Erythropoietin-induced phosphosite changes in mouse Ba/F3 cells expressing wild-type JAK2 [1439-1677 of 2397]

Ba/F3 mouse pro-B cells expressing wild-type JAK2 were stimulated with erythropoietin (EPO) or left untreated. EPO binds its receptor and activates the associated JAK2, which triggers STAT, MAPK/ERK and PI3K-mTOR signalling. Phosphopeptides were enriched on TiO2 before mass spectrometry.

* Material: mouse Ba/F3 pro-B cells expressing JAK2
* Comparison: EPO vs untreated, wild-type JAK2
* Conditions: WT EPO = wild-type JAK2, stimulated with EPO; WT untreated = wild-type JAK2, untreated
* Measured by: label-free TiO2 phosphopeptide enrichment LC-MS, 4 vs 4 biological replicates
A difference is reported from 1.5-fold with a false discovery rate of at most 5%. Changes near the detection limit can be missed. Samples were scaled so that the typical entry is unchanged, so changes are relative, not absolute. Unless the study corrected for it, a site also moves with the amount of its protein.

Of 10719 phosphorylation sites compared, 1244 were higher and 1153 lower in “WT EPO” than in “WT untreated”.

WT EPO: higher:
* Nab2 S171 – NGFI-A-binding protein 2 [Q61127] — 2.3×, 4/4 agree
* Hdgfl2 S393 – Hepatoma-derived growth factor-related protein 2 [Q3UMU9] — 2.3×, 4/4 agree
* Ncor2 S1023 – Nuclear receptor corepressor 2 [Q9WU42] — 2.3×, 2/2 agree
* Dbnl S280 – Drebrin-like protein [Q62418] — 2.3×, 4/4 agree
* Arhgef6 S224 – Rho guanine nucleotide exchange factor 6 [Q8K4I3] — 2.3×, 4/4 agree
* Ppfibp1 S961 – Liprin-beta-1 [Q8C8U0] — 2.3×, 4/4 agree
* Secisbp2 S229 – SECIS binding protein 2 [Q3U1C4] — 2.3×, 4/4 agree
* Ankrd44 S983 – Serine/threonine-protein phosphatase 6 regulatory ankyrin repeat subunit B [B2RXR6] — 2.3×, 3/3 agree
* Usp10 S208 – Ubiquitin carboxyl-terminal hydrolase 10 [P52479] — 2.3×, 4/4 agree
* L3mbtl3 T609 – Lethal(3)malignant brain tumor-like protein 3 [Q8BLB7] — 2.3×, 4/4 agree
* Mtpn T31 – Myotrophin [P62774] — 2.3×, 4/4 agree
* Rps6kc1 S448 – Ribosomal protein S6 kinase delta-1 [Q8BLK9] — 2.3×, 3/3 agree
* Znrf2 S141 and/or S147 – E3 ubiquitin-protein ligase ZNRF2 [Q71FD5] — 2.3×, 4/4 agree
* Gtse1 S139 – G2 and S phase-expressed protein 1 [Q8R080] — 2.3×, 4/4 agree
* Aftph S858 and/or S860 – Aftiphilin [Q80WT5] — 2.3×, 4/4 agree
* Akap8 S201 – A-kinase anchor protein 8 [Q9DBR0] — 2.3×, 4/4 agree
* Ep300 S12 – Histone acetyltransferase p300 [B2RWS6] — 2.3×, 4/4 agree
* Bltp1 S3653 – Bridge-like lipid transfer protein family member 1 [A2AAE1] — 2.3×, 3/3 agree
* Ptges3 S44 – Prostaglandin E synthase 3 [Q9R0Q7] — 2.3×, 4/4 agree
* Slc7a7 S19 – Y+L amino acid transporter 1 [Q9Z1K8] — 2.3×, 4/4 agree
* Arfgap2 S239 – ADP-ribosylation factor GTPase-activating protein 2 [Q99K28] — 2.3×, 4/4 agree
* Naa80 S286 – N-alpha-acetyltransferase 80 [Q9R123] — 2.3×, 4/4 agree
* Cox17 S8 – Cytochrome c oxidase copper chaperone [P56394] — 2.3×, 4/4 agree
* Zfp36 S52 – mRNA decay activator protein ZFP36 [P22893] — 2.3×, 4/4 agree
* Rcsd1 S177 – CapZ-interacting protein [Q3UZA1] — 2.3×, 4/4 agree
* Ddx42 S111 – ATP-dependent RNA helicase DDX42 [Q810A7] — 2.3×, 2/2 agree
* Naa80 S282 – N-alpha-acetyltransferase 80 [Q9R123] — 2.3×, 4/4 agree
* Rpl37 S96 – Large ribosomal subunit protein eL37 [Q9D823] — 2.2×, 4/4 agree
* Zc3h11a S289 – Zinc finger CCCH domain-containing protein 11A [Q6NZF1] — 2.2×, 4/4 agree
* Q9D2X8 S29 – Uncharacterized protein C8orf76 homolog — 2.2×, 4/4 agree
* Ttc7a S183 – Tetratricopeptide repeat protein 7A [Q8BGB2] — 2.2×, 4/4 agree
* Surf6 S97 – Surfeit locus protein 6 [P70279] — 2.2×, 4/4 agree
* Rif1 S391 – Telomere-associated protein RIF1 [Q6PR54] — 2.2×, 4/4 agree
* Pak2 S20 – Serine/threonine-protein kinase PAK 2 [Q8CIN4] — 2.2×, 4/4 agree
* Pgk1 S354 – Phosphoglycerate kinase 1 [P09411] — 2.2×, 3/3 agree
* Stim2 S28 – Stromal interaction molecule 2 [P83093] — 2.2×, 4/4 agree
* Pds5b S1255 – Sister chromatid cohesion protein PDS5 homolog B [Q4VA53] — 2.2×, 4/4 agree
* Zranb2 S153 – Zinc finger Ran-binding domain-containing protein 2 [Q9R020] — 2.2×, 4/4 agree
* Numa1 S2059 – Nuclear mitotic apparatus protein 1 [E9Q7G0] — 2.2×, 4/4 agree
* Clic1 S211 – Chloride intracellular channel protein 1 [Q9Z1Q5] — 2.2×, 4/4 agree
* Mcph1 S327 and/or S331 – Microcephalin [Q7TT79] — 2.2×, 4/4 agree
* Ecpas S828 – Proteasome adapter and scaffold protein ECM29 [Q6PDI5] — 2.2×, 2/2 agree
* Pdha1 S232 – Pyruvate dehydrogenase E1 component subunit alpha, somatic form, mitochondrial [P35486] — 2.2×, 4/4 agree
* Top2a S1422 – DNA topoisomerase 2-alpha [Q01320] — 2.2×, 4/4 agree
* Zbtb21 S411 – Zinc finger and BTB domain containing 21 [E9Q3R9] — 2.2×, 4/4 agree
* Akna S524 – Microtubule organization protein AKNA [Q80VW7] — 2.2×, 3/3 agree
* Akna S520 – Microtubule organization protein AKNA [Q80VW7] — 2.2×, 3/3 agree
* Prkar1a S83 – cAMP-dependent protein kinase type I-alpha regulatory subunit [Q9DBC7] — 2.2×, 4/4 agree
* Rnf213 S4507 – E3 ubiquitin-protein ligase RNF213 [E9Q555] — 2.2×, 4/4 agree
* Map1a S1648 – Microtubule-associated protein 1A [Q9QYR6] — 2.2×, 4/4 agree
* Tmem115 S320 – Transmembrane protein 115 [Q9WUH1] — 2.2×, 4/4 agree
* Pbx2 S330 – Pre-B-cell leukemia transcription factor 2 [O35984] — 2.2×, 2/2 agree
* Dennd1a S592 – DENN domain-containing protein 1A [Q8K382] — 2.2×, 4/4 agree
* Osbpl8 S342 – Oxysterol-binding protein-related protein 8 [B9EJ86] — 2.2×, 4/4 agree
* Hmox1 S242 – Heme oxygenase 1 [P14901] — 2.2×, 2/2 agree
* Tbc1d16 S117 – TBC1 domain family, member 16 [A2ABG4] — 2.2×, 4/4 agree
* Tbc1d16 S125 – TBC1 domain family, member 16 [A2ABG4] — 2.2×, 4/4 agree
* Rprd1b S134 – Regulation of nuclear pre-mRNA domain-containing protein 1B [Q9CSU0] — 2.2×, 4/4 agree
* Nipbl S768 – Nipped-B-like protein [Q6KCD5] — 2.2×, 3/3 agree
* Dock2 S1591 – Dedicator of cytokinesis protein 2 [Q8C3J5] — 2.2×, 4/4 agree
* Tbrg1 S405 – Transforming growth factor beta regulator 1 [Q3UB74] — 2.2×, 4/4 agree
* Cenpa S26 – Histone H3-like centromeric protein A [O35216] — 2.2×, 4/4 agree
* Mecp2 S393 and/or S394 – Methyl-CpG-binding protein 2 [Q9Z2D6] — 2.2×, 3/3 agree
* Ikzf2 T372 – Zinc finger protein Helios [P81183] — 2.2×, 4/4 agree
* Tbc1d5 S794 – TBC1 domain family member 5 [Q80XQ2] — 2.2×, 4/4 agree
* Mcm4 S23 – DNA replication licensing factor MCM4 [P49717] — 2.2×, 4/4 agree
* Pim2 T74 – Serine/threonine-protein kinase pim-2 [Q62070] — 2.2×, 4/4 agree
* Med1 S1484 – Mediator of RNA polymerase II transcription subunit 1 [Q925J9] — 2.2×, 4/4 agree
* Tbc1d15 S662 – TBC1 domain family member 15 [Q9CXF4] — 2.2×, 4/4 agree
* Thumpd1 S88 – THUMP domain-containing protein 1 [Q99J36] — 2.2×, 4/4 agree
* Calcoco1 S595 – Calcium-binding and coiled-coil domain-containing protein 1 [Q8CGU1] — 2.2×, 4/4 agree
* Rpl29 S138 – Large ribosomal subunit protein eL29 [P47915] — 2.2×, 2/2 agree
* Cic S749 – Protein capicua homolog [Q924A2] — 2.2×, 4/4 agree
* Ube3a S8 – Ubiquitin-protein ligase E3A [O08759] — 2.2×, 4/4 agree
* Gga2 S414 and/or S418 – ADP-ribosylation factor-binding protein GGA2 [Q6P5E6] — 2.2×, 4/4 agree
* Rps6kb1 S441 – Ribosomal protein S6 kinase beta-1 [Q8BSK8] — 2.2×, 4/4 agree
* Cep85 S16 – Centrosomal protein of 85 kDa [Q8BMK0] — 2.2×, 4/4 agree
* Gse1 S1005 – Genetic suppressor element 1 [Q3U3C9] — 2.2×, 2/2 agree
* Snrpd2 S2 – Small nuclear ribonucleoprotein Sm D2 [P62317] — 2.2×, 4/4 agree
* Gorasp2 T222 and/or T225 – Golgi reassembly-stacking protein 2 [Q99JX3] — 2.2×, 4/4 agree
* Kidins220 S1578 – Kinase D-interacting substrate of 220 kDa [E9Q9B7] — 2.2×, 3/3 agree
* Hspbp1 S349 – Hsp70-binding protein 1 [Q99P31] — 2.2×, 4/4 agree
* Pitpnm1 S667 – Membrane-associated phosphatidylinositol transfer protein 1 [O35954] — 2.2×, 4/4 agree
* Morc2a S859 – ATPase MORC2A [Q69ZX6] — 2.2×, 4/4 agree
* Ssrp1 S672 – FACT complex subunit SSRP1 [Q08943] — 2.2×, 4/4 agree
* Taf3 T333 – Transcription initiation factor TFIID subunit 3 [Q5HZG4] — 2.2×, 4/4 agree
* Ripor2 T375 – Rho family-interacting cell polarization regulator 2 [Q80U16] — 2.2×, 4/4 agree
* Mob1a T35 – MOB kinase activator 1A [Q921Y0] — 2.2×, 4/4 agree
* Dock8 S905 – Dedicator of cytokinesis protein 8 [Q8C147] — 2.2×, 4/4 agree
* Add1 T614 – Alpha-adducin [Q9QYC0] — 2.2×, 4/4 agree
* Lrrfip1 S302 – Leucine-rich repeat flightless-interacting protein 1 [Q3UZ39] — 2.2×, 4/4 agree
* Pnn S66 – Pinin [O35691] — 2.1×, 4/4 agree
* Ncoa5 S9 – Nuclear receptor coactivator 5 [Q91W39] — 2.1×, 4/4 agree
* Rps6kb1 T444 – Ribosomal protein S6 kinase beta-1 [Q8BSK8] — 2.1×, 4/4 agree
* Nup98 S612 – Nuclear pore complex protein Nup98-Nup96 [Q6PFD9] — 2.1×, 4/4 agree
* Txlna S515 – Alpha-taxilin [Q6PAM1] — 2.1×, 4/4 agree
* Stim2 S661 – Stromal interaction molecule 2 [P83093] — 2.1×, 3/3 agree
* Fryl S1982 – FRY like transcription coactivator [F8VQ05] — 2.1×, 4/4 agree
* Nsun2 S592 – RNA cytosine C(5)-methyltransferase NSUN2 [Q1HFZ0] — 2.1×, 4/4 agree
* Myo1g S544 – Unconventional myosin-Ig [Q5SUA5] — 2.1×, 3/3 agree
* Racgap1 S590 – Rac GTPase-activating protein 1 [Q9WVM1] — 2.1×, 3/3 agree
* Arhgap45 S14 – Rho GTPase-activating protein 45 [Q3TBD2] — 2.1×, 3/3 agree
* Msh6 S827 – DNA mismatch repair protein Msh6 [P54276] — 2.1×, 4/4 agree
* Fxr1 S449 and/or S452 – RNA-binding protein FXR1 [Q61584] — 2.1×, 4/4 agree
* Jund S100 – Transcription factor JunD [P15066] — 2.1×, 4/4 agree
* Ddias S729 – DNA damage-induced apoptosis suppressor protein [Q6NZG4] — 2.1×, 4/4 agree
* Sf3b1 T261 – Splicing factor 3B subunit 1 [Q99NB9] — 2.1×, 3/3 agree
* Sf3b1 T257 – Splicing factor 3B subunit 1 [Q99NB9] — 2.1×, 3/3 agree
* Slc4a7 S275 – Anion exchange protein [Q8BTY2] — 2.1×, 2/2 agree
* Dmxl2 S1399 – DmX-like protein 2 [Q8BPN8] — 2.1×, 4/4 agree
* Rell1 S158 – RELT-like protein 1 [Q8K2J7] — 2.1×, 3/3 agree
* Eps15 T779 – Epidermal growth factor receptor substrate 15 [P42567] — 2.1×, 4/4 agree
* Znf638 S488 – Zinc finger protein 638 [Q61464] — 2.1×, 4/4 agree
* Plekhm1 S436 – Pleckstrin homology domain-containing family M member 1 [Q7TSI1] — 2.1×, 4/4 agree
* Pom121 S370 – Nuclear envelope pore membrane protein POM 121 [Q8K3Z9] — 2.1×, 4/4 agree
* Hdac5 S650 – Histone deacetylase 5 [Q9Z2V6] — 2.1×, 4/4 agree
* Cmtr1 S30 – Cap-specific mRNA (nucleoside-2'-O-)-methyltransferase 1 [Q9DBC3] — 2.1×, 4/4 agree
* Eif5b S114 – Eukaryotic translation initiation factor 5B [Q05D44] — 2.1×, 4/4 agree
* Glyr1 S130 – Cytokine-like nuclear factor N-PAC [Q922P9] — 2.1×, 3/3 agree

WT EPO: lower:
* Rbbp6 S1535 – E3 ubiquitin-protein ligase RBBP6 [P97868] — 2×, 4/4 agree
* Fnbp4 S435 – Formin-binding protein 4 [Q6ZQ03] — 2×, 4/4 agree
* Pcif1 S140 – mRNA (2'-O-methyladenosine-N(6)-)-methyltransferase [P59114] — 2×, 4/4 agree
* Kdm3b S554 – Lysine-specific demethylase 3B [Q6ZPY7] — 2×, 2/2 agree
* Gnas S352 – Guanine nucleotide-binding protein G(s) subunit alpha isoforms short [P63094] — 2×, 4/4 agree
* Rbm15 S256 and/or S258 – RNA-binding protein 15 [Q0VBL3] — 2×, 2/2 agree
* Asf1a S166 – Histone chaperone ASF1A [Q9CQE6] — 2×, 4/4 agree
* Champ1 S309 – Chromosome alignment-maintaining phosphoprotein 1 [Q8K327] — 2×, 4/4 agree
* Rere S675 – Arginine-glutamic acid dipeptide repeats protein [Q80TZ9] — 2×, 4/4 agree
* Znf106 S1040 – Zinc finger protein 106 [O88466] — 2×, 4/4 agree
* Strap S335 – Serine-threonine kinase receptor-associated protein [Q9Z1Z2] — 2×, 4/4 agree
* Tbc1d10b S644 – TBC1 domain family member 10B [Q8BHL3] — 2×, 4/4 agree
* Ralgapa1 S863 – Ral GTPase-activating protein subunit alpha-1 [Q6GYP7] — 2×, 4/4 agree
* Map3k5 S1040 – Mitogen-activated protein kinase kinase kinase 5 [O35099] — 2×, 4/4 agree
* Nop2 S584 and/or T588 – 28S rRNA (cytosine-C(5))-methyltransferase [Q922K7] — 2×, 4/4 agree
* Khsrp S481 – Far upstream element-binding protein 2 [Q3U0V1] — 2×, 4/4 agree
* Plcl2 S18 – Inactive phospholipase C-like protein 2 [Q8K394] — 2×, 4/4 agree
* Kmt2a S1053 – Histone-lysine N-methyltransferase 2A [P55200] — 2×, 4/4 agree
* Lpin2 S187 – Phosphatidate phosphatase LPIN2 [Q99PI5] — 2×, 4/4 agree
* Samsn1 S65 – SAM domain-containing protein SAMSN-1 [P57725] — 2×, 3/3 agree
* Otud4 S1017 – OTU domain-containing protein 4 [B2RRE7] — 2×, 4/4 agree
* Sash3 T318 and/or S320 – SAM and SH3 domain-containing protein 3 [Q8K352] — 2×, 4/4 agree
* Gatad2b S123 – Transcriptional repressor p66-beta [Q8VHR5] — 2×, 4/4 agree
* Irf2bp2 S382 – Interferon regulatory factor 2-binding protein 2 [E9Q1P8] — 2×, 3/3 agree
* Tbc1d1 T1242 – TBC1 domain family member 1 [Q60949] — 2×, 4/4 agree
* Map1a S1062 – Microtubule-associated protein 1A [Q9QYR6] — 2×, 4/4 agree
* Sema6b T792 – Semaphorin-6B [O54951] — 2×, 4/4 agree
* Map1a S526 and/or S527 – Microtubule-associated protein 1A [Q9QYR6] — 2×, 4/4 agree
* Rif1 S1681 – Telomere-associated protein RIF1 [Q6PR54] — 2×, 4/4 agree
* Akap13 S2692 – A-kinase anchor protein 13 [E9Q394] — 2×, 3/3 agree
* Rprd2 S738 – Regulation of nuclear pre-mRNA domain-containing protein 2 [Q6NXI6] — 2×, 4/4 agree
* Nolc1 T610 – Nucleolar and coiled-body phosphoprotein 1 [E9Q5C9] — 2×, 4/4 agree
* Gtf3c1 S1890 – General transcription factor 3C polypeptide 1 [Q8K284] — 2×, 4/4 agree
* Nfya S325 – Nuclear transcription factor Y subunit alpha [P23708] — 2×, 2/2 agree
* Orc1 S258 – Origin recognition complex subunit 1 [Q9Z1N2] — 1.9×, 4/4 agree
* Chd8 S2213 – Chromodomain-helicase-DNA-binding protein 8 [Q09XV5] — 1.9×, 4/4 agree
* Rbmxl1 S325 – RNA binding motif protein, X-linked-like-1 [Q91VM5] — 1.9×, 4/4 agree
* Arhgef40 S395 – Rho guanine nucleotide exchange factor 40 [Q3UPH7] — 1.9×, 2/2 agree
* Anapc4 S777 – Anaphase-promoting complex subunit 4 [Q91W96] — 1.9×, 4/4 agree
* Psen1 S367 – Presenilin-1 [P49769] — 1.9×, 4/4 agree
* Psen1 T370 – Presenilin-1 [P49769] — 1.9×, 4/4 agree
* Nav1 S762 – Neuron navigator 1 [Q8CH77] — 1.9×, 4/4 agree
* Bbc3 S21 – Bcl-2-binding component 3 [Q99ML1] — 1.9×, 4/4 agree
* Pcbp2 S185 – Poly(rC)-binding protein 2 [Q61990] — 1.9×, 4/4 agree
* Iscu S15 – Iron-sulfur cluster assembly enzyme ISCU [Q9D7P6] — 1.9×, 4/4 agree
* Micall1 S496 – MICAL-like protein 1 [Q8BGT6] — 1.9×, 4/4 agree
* Madd S819 – MAP kinase-activating death domain protein [Q80U28] — 1.9×, 4/4 agree
* Znf219 S710 – Zinc finger protein 219 [Q6IQX8] — 1.9×, 4/4 agree
* Hcfc1 S1848 – Host cell factor 1 [Q61191] — 1.9×, 3/3 agree
* Fcho2 S403 – F-BAR domain only protein 2 [Q3UQN2] — 1.9×, 4/4 agree
* Med1 S1194 – Mediator of RNA polymerase II transcription subunit 1 [Q925J9] — 1.9×, 4/4 agree
* E2f8 S412 – Transcription factor E2F8 [Q58FA4] — 1.9×, 4/4 agree
* Ppp1r35 S48 – Protein phosphatase 1 regulatory subunit 35 [Q9D8C8] — 1.9×, 3/3 agree
* Bcl7b S134 – B-cell CLL/lymphoma 7 protein family member B [Q921K9] — 1.9×, 3/3 agree
* Ubr4 T2712 – E3 ubiquitin-protein ligase UBR4 [A2AN08] — 1.9×, 4/4 agree
* Larp1 S188 – La-related protein 1 [Q6ZQ58] — 1.9×, 4/4 agree
* Pcm1 S116 – Pericentriolar material 1 protein [Q9R0L6] — 1.9×, 4/4 agree
* Mycbp2 S2861 – E3 ubiquitin-protein ligase MYCBP2 [Q7TPH6] — 1.9×, 4/4 agree
* Ybx1 S163 – Y-box-binding protein 1 [P62960] — 1.9×, 4/4 agree
* Acin1 S838 – Apoptotic chromatin condensation inducer in the nucleus [Q9JIX8] — 1.9×, 4/4 agree
* Sec61b S14 – Protein transport protein Sec61 subunit beta [Q9CQS8] — 1.9×, 4/4 agree
* Pum3 S99 – Pumilio homolog 3 [Q8BKS9] — 1.9×, 4/4 agree
* H2ax S137 – Histone H2AX [P27661] — 1.9×, 4/4 agree
* Dnttip2 S133 and/or S137 – Deoxynucleotidyltransferase terminal-interacting protein 2 [Q8R2M2] — 1.9×, 4/4 agree
* Dnajc5 S15 – DnaJ homolog subfamily C member 5 [P60904] — 1.9×, 4/4 agree
* Cdk11b S270 – Cyclin-dependent kinase 11B [P24788] — 1.9×, 4/4 agree
* Chd8 T2206 – Chromodomain-helicase-DNA-binding protein 8 [Q09XV5] — 1.9×, 4/4 agree
* Ctr9 S970 – RNA polymerase-associated protein CTR9 homolog [Q62018] — 1.9×, 4/4 agree
* Atad5 S727 – ATPase family AAA domain-containing protein 5 [Q4QY64] — 1.9×, 4/4 agree
* Tbc1d10a S407 – TBC1 domain family member 10A [P58802] — 1.9×, 4/4 agree
* Zc3h18 S852 – Zinc finger CCCH domain-containing protein 18 [Q0P678] — 1.9×, 4/4 agree
* Eif4ebp1 S100 – Eukaryotic translation initiation factor 4E-binding protein 1 [Q60876] — 1.9×, 4/4 agree
* Map4 S914 – Microtubule-associated protein 4 [P27546] — 1.9×, 4/4 agree
* Tcof1 S1021 – Treacle protein [O08784] — 1.9×, 4/4 agree
* Akap13 S1611 – A-kinase anchor protein 13 [E9Q394] — 1.9×, 4/4 agree
* Rgs14 S203 – Regulator of G-protein signaling 14 [P97492] — 1.9×, 4/4 agree
* Matr3 S598 – Matrin-3 [Q8K310] — 1.9×, 4/4 agree
* Gatad2b T121 – Transcriptional repressor p66-beta [Q8VHR5] — 1.9×, 4/4 agree
* Cep170 S355 – Centrosomal protein of 170 kDa [Q6A065] — 1.9×, 4/4 agree
* Gripap1 S631 – GRIP1-associated protein 1 [Q8VD04] — 1.9×, 2/2 agree
* Cep170 S358 – Centrosomal protein of 170 kDa [Q6A065] — 1.9×, 4/4 agree
* Rif1 S1538 – Telomere-associated protein RIF1 [Q6PR54] — 1.9×, 4/4 agree
* Osbpl8 S328 – Oxysterol-binding protein-related protein 8 [B9EJ86] — 1.9×, 4/4 agree
* Chd4 T1546 – Chromodomain-helicase-DNA-binding protein 4 [Q6PDQ2] — 1.9×, 4/4 agree
* Ticrr S1064 – Treslin [Q8BQ33] — 1.9×, 4/4 agree
* Acin1 S898 – Apoptotic chromatin condensation inducer in the nucleus [Q9JIX8] — 1.9×, 3/3 agree
* Dennd1b S516 – DENN domain-containing protein 1B [Q3U1T9] — 1.9×, 4/4 agree
* Eif3g T41 – Eukaryotic translation initiation factor 3 subunit G [Q9Z1D1] — 1.9×, 4/4 agree
* Lst1 Y62 – Leukocyte-specific transcript 1 protein [O08843] — 1.9×, 4/4 agree
* Hmga1 S6 – High mobility group protein HMG-I/HMG-Y [P17095] — 1.9×, 4/4 agree
* Ppp2r5e S34 – Serine/threonine-protein phosphatase 2A 56 kDa regulatory subunit epsilon isoform [Q61151] — 1.9×, 3/3 agree
* Cdk12 S322 – Cyclin-dependent kinase 12 [Q14AX6] — 1.9×, 4/4 agree
* Mcm6 S13 – DNA replication licensing factor MCM6 [P97311] — 1.9×, 4/4 agree
* Pkp4 S272 – Plakophilin-4 [Q68FH0] — 1.9×, 4/4 agree
* Atad5 S353 – ATPase family AAA domain-containing protein 5 [Q4QY64] — 1.9×, 3/3 agree
* Tmem184b S402 and/or S403 – Transmembrane protein 184B [Q8BG09] — 1.9×, 4/4 agree
* Lat S41 and/or S44 – Linker for activation of T-cells family member 1 [O54957] — 1.9×, 4/4 agree
* Atn1 S724 – Atrophin-1 [O35126] — 1.9×, 4/4 agree
* Q922M7 T197 – Ashwin — 1.9×, 2/2 agree
* Tmpo T74 – Lamina-associated polypeptide 2, isoforms alpha/zeta [Q61033] — 1.9×, 4/4 agree
* Rbm27 S128 – RNA-binding protein 27 [Q5SFM8] — 1.9×, 2/2 agree
* Stim2 S518 – Stromal interaction molecule 2 [P83093] — 1.9×, 4/4 agree
* Strap S338 – Serine-threonine kinase receptor-associated protein [Q9Z1Z2] — 1.9×, 3/3 agree
* Naa38 S29 – N-alpha-acetyltransferase 38, NatC auxiliary subunit [Q9D2U5] — 1.9×, 3/3 agree
* Ofd1 S791 – Centriole and centriolar satellite protein OFD1 [Q80Z25] — 1.9×, 3/3 agree
* Slk S341 – STE20-like serine/threonine-protein kinase [O54988] — 1.9×, 4/4 agree
* Efr3a S692 – Protein EFR3 homolog A [Q8BG67] — 1.9×, 3/3 agree
* Nisch S545 and/or S548 – Nischarin [Q80TM9] — 1.9×, 3/3 agree
* Rbm14 T206 – RNA-binding protein 14 [Q8C2Q3] — 1.9×, 4/4 agree
* Sltm S552 – SAFB-like transcription modulator [Q8CH25] — 1.9×, 4/4 agree
* Bcl7b S148 and/or S152 – B-cell CLL/lymphoma 7 protein family member B [Q921K9] — 1.9×, 4/4 agree
* Cr1l S477 – Complement component receptor 1-like protein [Q64735] — 1.9×, 3/3 agree
* Rc3h1 S535 – Roquin-1 [Q4VGL6] — 1.9×, 4/4 agree
* Akap13 S2308 – A-kinase anchor protein 13 [E9Q394] — 1.9×, 4/4 agree
* Cfl1 T25 – Cofilin-1 [P18760] — 1.9×, 4/4 agree
* Sec62 S313 – Translocation protein SEC62 [Q8BU14] — 1.9×, 4/4 agree
* Ubn1 S173 and/or S175 – Ubinuclein-1 [Q4G0F8] — 1.9×, 4/4 agree
* Rbm15b S261 and/or S263 – Putative RNA-binding protein 15B [Q6PHZ5] — 1.8×, 4/4 agree
* Rprd2 S504 – Regulation of nuclear pre-mRNA domain-containing protein 2 [Q6NXI6] — 1.8×, 4/4 agree
* Mef2d S251 – Myocyte-specific enhancer factor 2D [Q63943] — 1.8×, 4/4 agree